**Sus scrofa CD248 molecule (CD248) [K7GPF5]**

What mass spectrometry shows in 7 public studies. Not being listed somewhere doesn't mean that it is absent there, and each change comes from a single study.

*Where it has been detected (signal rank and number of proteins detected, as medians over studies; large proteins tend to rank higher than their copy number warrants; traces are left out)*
lung	#1600 of 2800 (2 studies, 580 to 2600)
lung	#2700 of 6100 (1 study)
endometrium	#2900 of 5100 (1 study)
longissimus dorsi muscle	#3100 of 5100 (1 study)
pancreas	#4500 of 6900 (1 study)

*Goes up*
abdominal sepsis with early APRV vs sham laparotomy, in blood plasma of female Yorkshire pigs depleted of abundant proteins, 36 h into the experiment: 2.1× (n=4)